Title: gyrA (DNA gyrase subunit A), Enterococcus faecalis

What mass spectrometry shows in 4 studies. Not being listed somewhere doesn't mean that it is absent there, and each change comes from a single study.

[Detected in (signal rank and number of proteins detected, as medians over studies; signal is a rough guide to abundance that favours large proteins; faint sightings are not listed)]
cultured cells	#210 of 1700 (3 studies, 35 to 820)

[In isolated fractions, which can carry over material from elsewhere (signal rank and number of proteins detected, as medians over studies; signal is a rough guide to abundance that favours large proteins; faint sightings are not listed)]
cultured cells, soluble fraction	#390 of 1500 (1 study)

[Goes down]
Enterococcus faecalis OG1RF cultures in BHI broth; 6 h vs 1 h after dilution into fresh BHI: 1.4-fold (n=3)